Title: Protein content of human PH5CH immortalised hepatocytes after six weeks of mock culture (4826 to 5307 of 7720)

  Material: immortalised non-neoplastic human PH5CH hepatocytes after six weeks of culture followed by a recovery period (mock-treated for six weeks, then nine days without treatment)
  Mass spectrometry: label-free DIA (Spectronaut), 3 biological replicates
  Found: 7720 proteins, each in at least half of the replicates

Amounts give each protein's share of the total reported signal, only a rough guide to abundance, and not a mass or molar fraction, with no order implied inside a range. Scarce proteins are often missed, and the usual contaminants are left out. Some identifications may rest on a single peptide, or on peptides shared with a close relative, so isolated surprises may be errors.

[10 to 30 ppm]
gene,protein
ABCC3,ATP-binding cassette sub-family C member 3
ACSF3,"Malonate--CoA ligase ACSF3, mitochondrial"
ACTR5,Actin-related protein 5
ACTR6,Actin-related protein 6
AFM,Afamin
AGFG2,Arf-GAP domain and FG repeat-containing protein 2
AGO3,Protein argonaute-3
AGPAT5,1-acyl-sn-glycerol-3-phosphate acyltransferase epsilon
ALDH1A1,Aldehyde dehydrogenase 1A1
ALDH5A1,"Succinate-semialdehyde dehydrogenase, mitochondrial"
ALG13,UDP-N-acetylglucosamine transferase subunit ALG13
ALG2,"Alpha-1,3/1,6-mannosyltransferase ALG2"
ALS2,Alsin
AMACR,Alpha-methylacyl-CoA racemase
AMOTL1,Angiomotin-like protein 1
ANAPC10,Anaphase-promoting complex subunit 10
ANAPC2,Anaphase-promoting complex subunit 2
ANKRD1,Ankyrin repeat domain-containing protein 1
ANKRD39,Ankyrin repeat domain-containing protein 39
ANPEP,Aminopeptidase N
AP3M2,AP-3 complex subunit mu-2
AP4E1,AP-4 complex subunit epsilon-1
AP4M1,AP-4 complex subunit mu-1
AP4S1,AP-4 complex subunit sigma-1
ARB2A,Cotranscriptional regulator ARB2A
ARFRP1,ADP-ribosylation factor-related protein 1
ARHGAP10,Rho GTPase-activating protein 10
ARHGAP5,Rho GTPase-activating protein 5
ARHGEF12,Rho guanine nucleotide exchange factor 12
ARID1A,AT-rich interactive domain-containing protein 1A
ARL14EP,ARL14 effector protein
ARMC10,Armadillo repeat-containing protein 10
ATG4A,Cysteine protease ATG4A
ATP6V0C,V-type proton ATPase 16 kDa proteolipid subunit c
AVL9,Late secretory pathway protein AVL9 homolog
BAD,Bcl2-associated agonist of cell death
BCL9L,B-cell CLL/lymphoma 9-like protein
BCR,Breakpoint cluster region protein
BORCS7,BLOC-1-related complex subunit 7
BRD3,Bromodomain-containing protein 3
BRPF1,Peregrin
BUD13,BUD13 homolog
C1D,Nuclear nucleic acid-binding protein C1D
C1GALT1,Glycoprotein-N-acetylgalactosamine 3-beta-galactosyltransferase 1
C4BPA,C4b-binding protein alpha chain
CAMK2B,Calcium/calmodulin-dependent protein kinase type II subunit beta
CAMSAP3,Calmodulin-regulated spectrin-associated protein 3
CARD10,Caspase recruitment domain-containing protein 10
CARD19,Caspase recruitment domain-containing protein 19
CASK,Peripheral plasma membrane protein CASK
CASP1,Caspase-1
CASP6,Caspase-6
CBX8,Chromobox protein homolog 8
CCDC127,Coiled-coil domain-containing protein 127
CCNYL1,Cyclin-Y-like protein 1
CDAN1,Codanin-1
CDC16,Cell division cycle protein 16 homolog
CDC40,Pre-mRNA-processing factor 17
CDCA3,Cell division cycle-associated protein 3
CDYL,Chromodomain Y-like protein
CEACAM7,Cell adhesion molecule CEACAM7
CENPH,Centromere protein H
CENPP,Centromere protein P
CENPT,Centromere protein T
CEP44,Centrosomal protein of 44 kDa
CFAP298,Cilia- and flagella-associated protein 298
CFAP36,Cilia- and flagella-associated protein 36
CHCHD1,Small ribosomal subunit protein mS37
CHD2,Chromodomain-helicase-DNA-binding protein 2
CHIC2,Cysteine-rich hydrophobic domain-containing protein 2
CHM,Rab proteins geranylgeranyltransferase component A 1
CHN1,N-chimaerin
CIZ1,Cip1-interacting zinc finger protein
CKAP2L,Cytoskeleton-associated protein 2-like
CMTM6,CKLF-like MARVEL transmembrane domain-containing protein 6
CNOT6L,CCR4-NOT transcription complex subunit 6-like
CNPY3,Protein canopy homolog 3
CNTNAP1,Contactin-associated protein 1
COL4A1,Collagen alpha-1(IV) chain
COL5A1,Collagen alpha-1(V) chain
COQ7,"NADPH-dependent 3-demethoxyubiquinone 3-hydroxylase, mitochondrial"
COX16,"Cytochrome c oxidase assembly protein COX16 homolog, mitochondrial"
COX17,Cytochrome c oxidase copper chaperone
CPNE2,Copine-2
CPNE7,Copine-7
CRLF3,Cytokine receptor-like factor 3
CST3,Cystatin-C
CTDNEP1,CTD nuclear envelope phosphatase 1
CTIF,CBP80/20-dependent translation initiation factor
CUEDC2,CUE domain-containing protein 2
CWC22,Pre-mRNA-splicing factor CWC22 homolog
CWF19L2,CWF19-like protein 2
CXADR,Coxsackievirus and adenovirus receptor
CXXC1,CXXC-type zinc finger protein 1
CYBA,Cytochrome b-245 light chain
CYP20A1,Cytochrome P450 20A1
DDA1,DET1- and DDB1-associated protein 1
DDX20,Probable ATP-dependent RNA helicase DDX20
DDX3Y,ATP-dependent RNA helicase DDX3Y
DENND2B,DENN domain-containing protein 2B
DENND4C,DENN domain-containing protein 4C
DHTKD1,2-oxoadipate dehydrogenase complex component E1
DHX35,Probable ATP-dependent RNA helicase DHX35
DMAC1,Distal membrane-arm assembly complex protein 1
DUSP14,Dual specificity protein phosphatase 14
DYNLT1,Dynein light chain Tctex-type 1
E2F4,Transcription factor E2F4
EAF1,ELL-associated factor 1
EIF4ENIF1,Eukaryotic translation initiation factor 4E transporter
ELOVL7,Very long chain fatty acid elongase 7
EMC10,ER membrane protein complex subunit 10
EMC9,ER membrane protein complex subunit 9
ENTPD6,Ectonucleoside triphosphate diphosphohydrolase 6
EPHB2,Ephrin type-B receptor 2
ERCC1,DNA excision repair protein ERCC-1
ERCC4,DNA repair endonuclease XPF
ERG28,Ergosterol biosynthetic protein 28 homolog
ESCO2,N-acetyltransferase ESCO2
ESS2,Splicing factor ESS-2 homolog
EVA1B,Protein eva-1 homolog B
EXOC6B,Exocyst complex component 6B
EXT2,Exostosin-2
F13A1,Coagulation factor XIII A chain
FADS3,Fatty acid desaturase 3
FBXL19,F-box/LRR-repeat protein 19
FCF1,rRNA-processing protein FCF1 homolog
FCHO2,F-BAR domain only protein 2
FCRLB,Fc receptor-like B
FDX2,"Ferredoxin-2, mitochondrial"
FGFR3,Fibroblast growth factor receptor 3
FKBP1B,Peptidyl-prolyl cis-trans isomerase FKBP1B
FMO5,Flavin-containing monooxygenase 5
FNDC3A,Fibronectin type-III domain-containing protein 3A
FOSL2,Fos-related antigen 2
GALNS,N-acetylgalactosamine-6-sulfatase
GAN,Gigaxonin
GBP1,Guanylate-binding protein 1
GGT7,Glutathione hydrolase 7
GLRX,Glutaredoxin-1
GMPPA,Mannose-1-phosphate guanylyltransferase regulatory subunit alpha
GNA12,Guanine nucleotide-binding protein subunit alpha-12
GNPAT,Dihydroxyacetone phosphate acyltransferase
GOLGA1,Golgin subfamily A member 1
GON4L,GON-4-like protein
GPD1L,Glycerol-3-phosphate dehydrogenase 1-like protein
GPR39,G-protein coupled receptor 39
GPRC5A,Retinoic acid-induced protein 3
GPX4,Phospholipid hydroperoxide glutathione peroxidase GPX4
GSTZ1,Maleylacetoacetate isomerase
GTF2E1,General transcription factor IIE subunit 1
GTF2E2,Transcription initiation factor IIE subunit beta
GTF2H4,General transcription factor IIH subunit 4
GTPBP1,GTP-binding protein 1
HAUS2,HAUS augmin-like complex subunit 2
HIP1R,Huntingtin-interacting protein 1-related protein
HLCS,Biotin--protein ligase
HSBP1,Heat shock factor-binding protein 1
HSD17B7,3-keto-steroid reductase/17-beta-hydroxysteroid dehydrogenase 7
HTRA1,Serine protease HTRA1
HTRA2,"Serine protease HTRA2, mitochondrial"
IFIT1,Antiviral innate immune response effector IFIT1
IFIT5,Interferon-induced protein with tetratricopeptide repeats 5
IFITM3,Interferon-induced transmembrane protein 3
IGFBP3,Insulin-like growth factor-binding protein 3
IL6ST,Interleukin-6 receptor subunit beta
IMP3,U3 small nucleolar ribonucleoprotein protein IMP3
INPP4A,Inositol polyphosphate-4-phosphatase type I A
INSR,Insulin receptor
IQSEC1,IQ motif and SEC7 domain-containing protein 1
IREB2,Iron-responsive element-binding protein 2
IRF2BP1,Interferon regulatory factor 2-binding protein 1
ITCH,E3 ubiquitin-protein ligase Itchy homolog
KATNAL1,Katanin p60 ATPase-containing subunit A-like 1
KATNB1,Katanin p80 WD40 repeat-containing subunit B1
KCMF1,E3 ubiquitin-protein ligase KCMF1
KDSR,3-ketodihydrosphingosine reductase
KGD4,Alpha-ketoglutarate dehydrogenase component 4
KHDC4,KH homology domain-containing protein 4
KIF3B,Kinesin-like protein KIF3B
KSR1,Kinase suppressor of Ras 1
LCAT,Phosphatidylcholine-sterol acyltransferase
LOXL2,Lysyl oxidase homolog 2
LPCAT3,Lysophospholipid acyltransferase 5
LPIN3,Phosphatidate phosphatase LPIN3
LRCH3,DISP complex protein LRCH3
LRRC42,Leucine-rich repeat-containing protein 42
LRRC8E,Volume-regulated anion channel subunit LRRC8E
LRSAM1,E3 ubiquitin-protein ligase LRSAM1
MAML1,Mastermind-like protein 1
MAN2B1,Lysosomal alpha-mannosidase
MAP3K4,Mitogen-activated protein kinase kinase kinase 4
MAPK10,Mitogen-activated protein kinase 10
MARCHF5,E3 ubiquitin-protein ligase MARCHF5
MED10,Mediator of RNA polymerase II transcription subunit 10
MED11,Mediator of RNA polymerase II transcription subunit 11
MED26,Mediator of RNA polymerase II transcription subunit 26
MED31,Mediator of RNA polymerase II transcription subunit 31
MED8,Mediator of RNA polymerase II transcription subunit 8
MEST,Mesoderm-specific transcript homolog protein
MEX3D,RNA-binding protein MEX3D
Mgu,Uroporphyrinogen-III synthase
MICA,MHC class I polypeptide-related sequence A
MIOS,GATOR2 complex protein MIOS
MIS12,Protein MIS12 homolog
MKRN2,E3 ubiquitin-protein ligase makorin-2
MND1,Meiotic nuclear division protein 1 homolog
MOCOS,Molybdenum cofactor sulfurase
MPDZ,Multiple PDZ domain protein
MRM1,"rRNA methyltransferase 1, mitochondrial"
MRPL28,Large ribosomal subunit protein bL28m
MRPL30,Large ribosomal subunit protein uL30m
MRPS25,Small ribosomal subunit protein mS25
MSMO1,Methylsterol monooxygenase 1
MTERF4,"Transcription termination factor 4, mitochondrial"
MTMR1,Phosphatidylinositol-3-phosphate phosphatase MTMR1
MTMR10,Myotubularin-related protein 10
MTNAP1,Mitochondrial nucleoid-associated protein 1
MTUS1,Microtubule-associated tumor suppressor 1
MYADM,Myeloid-associated differentiation marker
MYPN,Myopalladin
MYT1L,Myelin transcription factor 1-like protein
NABP2,SOSS complex subunit B1
NAV1,Neuron navigator 1
NCKAP1L,Nck-associated protein 1-like
NCOA3,Nuclear receptor coactivator 3
NDUFAF7,"Protein arginine methyltransferase NDUFAF7, mitochondrial"
NDUFS4,"NADH dehydrogenase [ubiquinone] iron-sulfur protein 4, mitochondrial"
NEBL,Nebulette
NEDD1,Protein NEDD1
NEK6,Serine/threonine-protein kinase Nek6
NFRKB,Nuclear factor related to kappa-B-binding protein
NHSL3,NHS-like protein 3
NOL12,Nucleolar protein 12
NOL9,Polynucleotide 5'-hydroxyl-kinase NOL9
NPRL3,GATOR1 complex protein NPRL3
NR2F6,Nuclear receptor subfamily 2 group F member 6
NRP1,Neuropilin-1
NSMCE1,Non-structural maintenance of chromosomes element 1 homolog
NT5DC2,5'-nucleotidase domain-containing protein 2
NUDT15,Nucleotide triphosphate diphosphatase NUDT15
ODC1,Ornithine decarboxylase
ODR4,Protein odr-4 homolog
ORC1,Origin recognition complex subunit 1
ORC3,Origin recognition complex subunit 3
ORC5,Origin recognition complex subunit 5
P3H4,Endoplasmic reticulum protein SC65
PAK6,Serine/threonine-protein kinase PAK 6
PAPOLG,Poly(A) polymerase gamma
PARP10,Protein mono-ADP-ribosyltransferase PARP10
PATZ1,"POZ-, AT hook-, and zinc finger-containing protein 1"
PAXIP1,PAX-interacting protein 1
PCDHGC3,Protocadherin gamma-C3
PDCD2,Programmed cell death protein 2
PDCL3,Phosducin-like protein 3
PDK2,"[Pyruvate dehydrogenase (acetyl-transferring)] kinase isozyme 2, mitochondrial"
PELO,Protein pelota homolog
PGM2L1,"Glucose 1,6-bisphosphate synthase"
PHC2,Polyhomeotic-like protein 2
PHC3,Polyhomeotic-like protein 3
PHF1,PHD finger protein 1
PHKA2,"Phosphorylase b kinase regulatory subunit alpha, liver isoform"
PHKB,Phosphorylase b kinase regulatory subunit beta
PHPT1,14 kDa phosphohistidine phosphatase
PIGK,GPI-anchor transamidase
PIP4K2B,Phosphatidylinositol 5-phosphate 4-kinase type-2 beta
PIP4P1,"Type 1 phosphatidylinositol 4,5-bisphosphate 4-phosphatase"
PLAAT3,Phospholipase A and acyltransferase 3
PLEKHA2,Pleckstrin homology domain-containing family A member 2
PLEKHA5,Pleckstrin homology domain-containing family A member 5
PMS1,PMS1 protein homolog 1
POGLUT3,Protein O-glucosyltransferase 3
POLE,DNA polymerase epsilon catalytic subunit A
POLR2M,DNA-directed RNA polymerase II subunit GRINL1A
PPP1R21,Protein phosphatase 1 regulatory subunit 21
PRKAA2,5'-AMP-activated protein kinase catalytic subunit alpha-2
PRNP,Major prion protein
PRXL2A,Peroxiredoxin-like 2A
PSMG4,Proteasome assembly chaperone 4
PSRC1,Proline/serine-rich coiled-coil protein 1
PTP4A1,Protein tyrosine phosphatase type IVA 1
PTPN6,Tyrosine-protein phosphatase non-receptor type 6
PTPRF,Receptor-type tyrosine-protein phosphatase F
PUDP,Pseudouridine-5'-phosphatase
PWWP2A,PWWP domain-containing protein 2A
QRSL1,"Glutamyl-tRNA(Gln) amidotransferase subunit A, mitochondrial"
RAB28,Ras-related protein Rab-28
RAB6C,Ras-related protein Rab-6C
RABAC1,Prenylated Rab acceptor protein 1
RAD51,DNA repair protein RAD51 homolog 1
RAD51C,DNA repair protein RAD51 homolog 3
RBPMS2,RNA-binding protein with multiple splicing 2
RELB,Transcription factor RelB
RELL1,RELT-like protein 1
REPS1,RalBP1-associated Eps domain-containing protein 1
RHBDD2,Rhomboid domain-containing protein 2
RMI1,RecQ-mediated genome instability protein 1
RNGTT,mRNA-capping enzyme
RPL26L1,Ribosomal protein uL24-like
RPP14,Ribonuclease P protein subunit p14
RPP30,Ribonuclease P protein subunit p30
RPTOR,Regulatory-associated protein of mTOR
RRP7A,Ribosomal RNA-processing protein 7 homolog A
RSL24D1,Probable ribosome biogenesis protein RLP24
RUFY2,RUN and FYVE domain-containing protein 2
SAAL1,Protein SAAL1
SACS,Sacsin
SAMD4A,Protein Smaug homolog 1
SASS6,Spindle assembly abnormal protein 6 homolog
SBNO1,Protein strawberry notch homolog 1
SCD5,Stearoyl-CoA desaturase 5
SCRN3,Secernin-3
SEC14L2,SEC14-like protein 2
SEL1L,Protein sel-1 homolog 1
SELENOF,Selenoprotein F
SERINC1,Serine incorporator 1
SEZ6L2,Seizure 6-like protein 2
SHANK2,SH3 and multiple ankyrin repeat domains protein 2
SIPA1L3,Signal-induced proliferation-associated 1-like protein 3
SLC19A1,Reduced folate transporter
SLC20A1,Sodium-dependent phosphate transporter 1
SLC26A2,Sulfate transporter
SLC27A1,Long-chain fatty acid transport protein 1
SLC30A9,"Proton-coupled zinc antiporter SLC30A9, mitochondrial"
SLC35A2,UDP-galactose translocator
SLC35F6,Solute carrier family 35 member F6
SLC39A11,Zinc transporter ZIP11
SLC43A3,Equilibrative nucleobase transporter 1
SLC49A4,Solute carrier family 49 member 4
SMARCAL1,SWI/SNF-related matrix-associated actin-dependent regulator of chromatin subfamily A-like protein 1
SMG8,Nonsense-mediated mRNA decay factor SMG8
SMIM12,Small integral membrane protein 12
SNRNP27,U4/U6.U5 small nuclear ribonucleoprotein 27 kDa protein
SNX4,Sorting nexin-4
SOX6,Transcription factor SOX-6
SPG21,Maspardin
SPTLC2,Serine palmitoyltransferase 2
SRPK2,SRSF protein kinase 2
SRR,Serine racemase
STAT2,Signal transducer and activator of transcription 2
STAT6,Signal transducer and activator of transcription 6
STBD1,Starch-binding domain-containing protein 1
STEEP1,STING ER exit protein
STK11IP,Serine/threonine-protein kinase 11-interacting protein
STK32C,Serine/threonine-protein kinase 32C
STRN4,Striatin-4
STX6,Syntaxin-6
STXBP1,Syntaxin-binding protein 1
SYS1,Protein SYS1 homolog
TACO1,Translational activator of cytochrome c oxidase 1
TAF5,Transcription initiation factor TFIID subunit 5
TAF6L,TAF6-like RNA polymerase II p300/CBP-associated factor-associated factor 65 kDa subunit 6L
TAMM41,"Phosphatidate cytidylyltransferase, mitochondrial"
TBCEL,Tubulin-specific chaperone cofactor E-like protein
TBL1X,F-box-like/WD repeat-containing protein TBL1X
TBL2,Transducin beta-like protein 2
TCF3,Transcription factor E2-alpha
TGIF1/TGIF2,Homeobox protein TGIF1
TIMM10,Mitochondrial import inner membrane translocase subunit Tim10
TIMM8A,Mitochondrial import inner membrane translocase subunit Tim8 A
TIMMDC1,"Complex I assembly factor TIMMDC1, mitochondrial"
TMEM106B,Transmembrane protein 106B
TMEM126A,Transmembrane protein 126A
TMEM185A/TMEM185B,Transmembrane protein 185A
TMEM245,Transmembrane protein 245
TMEM38B,Trimeric intracellular cation channel type B
TMEM63B,Mechanosensitive cation channel TMEM63B
TMEM68,DGAT1/2-independent enzyme synthesizing storage lipids
TMEM9,Proton-transporting V-type ATPase complex assembly regulator TMEM9
TMLHE,"Trimethyllysine dioxygenase, mitochondrial"
TNFAIP2,Tumor necrosis factor alpha-induced protein 2
TNIP1,TNFAIP3-interacting protein 1
TOM1,Target of Myb1 membrane trafficking protein
TOM1L1,TOM1-like protein 1
TOPBP1,DNA topoisomerase 2-binding protein 1
TPD52,Tumor protein D52
TPP1,Tripeptidyl-peptidase 1
TRADD,Tumor necrosis factor receptor type 1-associated DEATH domain protein
TRRAP,Transformation/transcription domain-associated protein
TSPAN15,Tetraspanin-15
TSPAN31,Tetraspanin-31
TTC9C,Tetratricopeptide repeat protein 9C
TXNL4B,Thioredoxin-like protein 4B
UBA5,Ubiquitin-like modifier-activating enzyme 5
UBE2J1,Ubiquitin-conjugating enzyme E2 J1
UPRT,Uracil phosphoribosyltransferase homolog
USP12/USP46,Ubiquitin carboxyl-terminal hydrolase 12
USP13,Ubiquitin carboxyl-terminal hydrolase 13
UVSSA,UV-stimulated scaffold protein A
VMP1,Vacuole membrane protein 1
VRK3,Serine/threonine-protein kinase VRK3
WDR11,WD repeat-containing protein 11
WDR13,WD repeat-containing protein 13
WDR4,tRNA (guanine-N(7)-)-methyltransferase non-catalytic subunit WDR4
WDR48,WD repeat-containing protein 48
WNT5B,Protein Wnt-5b
XPC,DNA repair protein complementing XP-C cells
XPO6,Exportin-6
XXYLT1,Xyloside xylosyltransferase 1
ZBTB7A,Zinc finger and BTB domain-containing protein 7A
ZC2HC1A,Zinc finger C2HC domain-containing protein 1A
ZDHHC13,Palmitoyltransferase ZDHHC13
ZEB2,Zinc finger E-box-binding homeobox 2
ZFAND6,AN1-type zinc finger protein 6
ZMYM2,Zinc finger MYM-type protein 2
ZMYND11,Zinc finger MYND domain-containing protein 11
ZNF143,Zinc finger protein 143
ZNF219,Zinc finger protein 219
ZNF592,Zinc finger protein 592
ZNF629,Zinc finger protein 629
ZNF668,Zinc finger protein 668
ZNHIT6,Box C/D snoRNA protein 1

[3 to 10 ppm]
gene_name,description
ABHD16A,Phosphatidylserine lipase ABHD16A
ANKS1A,Ankyrin repeat and SAM domain-containing protein 1A
APOBEC3C,DNA dC->dU-editing enzyme APOBEC-3C
ARL2BP,ADP-ribosylation factor-like protein 2-binding protein
BAG5,BAG family molecular chaperone regulator 5
BRCA1,Breast cancer type 1 susceptibility protein
C5orf24,UPF0461 protein C5orf24
CAPN5,Calpain-5
CETN2,Centrin-2
CHID1,Chitinase domain-containing protein 1
COG2,Conserved oligomeric Golgi complex subunit 2
COMMD4,COMM domain-containing protein 4
COMMD7,COMM domain-containing protein 7
CPB2,Carboxypeptidase B2
ERMP1,Endoplasmic reticulum metallopeptidase 1
ETS1,Protein C-ets-1
EXD2,Exonuclease 3'-5' domain-containing protein 2
F8A1,40-kDa huntingtin-associated protein
FLYWCH2,FLYWCH family member 2
GFRA1,GDNF family receptor alpha-1
GNB4,Guanine nucleotide-binding protein subunit beta-4
GNPDA2,Glucosamine-6-phosphate deaminase 2
GRPEL2,"GrpE protein homolog 2, mitochondrial"
HSCB,Iron-sulfur cluster co-chaperone protein HscB
HSDL2,Hydroxysteroid dehydrogenase-like protein 2
INTS2,Integrator complex subunit 2
ITGA2,Integrin alpha-2
ITGA6,Integrin alpha-6
JTB,Protein JTB
KAT2A,Histone acetyltransferase KAT2A
LTN1,E3 ubiquitin-protein ligase listerin
LYPLA2,Acyl-protein thioesterase 2
MASTL,Serine/threonine-protein kinase greatwall
MELTF,Melanotransferrin
MIDEAS,Mitotic deacetylase-associated SANT domain protein
MMADHC,Cobalamin trafficking protein CblD
MTO1,"5-taurinomethyluridine-[tRNA] synthase subunit MTO1, mitochondrial"
NAA16,"N-alpha-acetyltransferase 16, NatA auxiliary subunit"
NCDN,Neurochondrin
OLFML3,Olfactomedin-like protein 3
PARP2,Poly [ADP-ribose] polymerase 2
PCNT,Pericentrin
PEX6,Peroxisomal ATPase PEX6
PHACTR4,Phosphatase and actin regulator 4
PIEZO1,Piezo-type mechanosensitive ion channel component 1
PIGU,GPI-anchor transamidase component PIGU
PRKD3,Serine/threonine-protein kinase D3
PTPRD,Receptor-type tyrosine-protein phosphatase delta
RASSF7,Ras association domain-containing protein 7
RCCD1,RCC1 domain-containing protein 1
RIOK2,Serine/threonine-protein kinase RIO2
RPAP1,RNA polymerase II-associated protein 1
SDHAF2,"Succinate dehydrogenase assembly factor 2, mitochondrial"
SLC39A7,Zinc transporter SLC39A7
SMYD4,Protein-lysine N-methyltransferase SMYD4
SPIRE1,Protein spire homolog 1
STAT5A,Signal transducer and activator of transcription 5A
SUN2,SUN domain-containing protein 2
SYNE1,Nesprin-1
TANGO6,Transport and Golgi organization protein 6 homolog
TENT4B,Terminal nucleotidyltransferase 4B
TFE3,Transcription factor E3
TIMELESS,Protein timeless homolog
TPRN,Taperin
TRAPPC13,Trafficking protein particle complex subunit 13
TSC22D2,TSC22 domain family protein 2
UNK,RING finger protein unkempt homolog
UQCC3,Ubiquinol-cytochrome-c reductase complex assembly factor 3
USP32,Ubiquitin carboxyl-terminal hydrolase 32
WDFY2,WD repeat and FYVE domain-containing protein 2
ZZEF1,Zinc finger ZZ-type and EF-hand domain-containing protein 1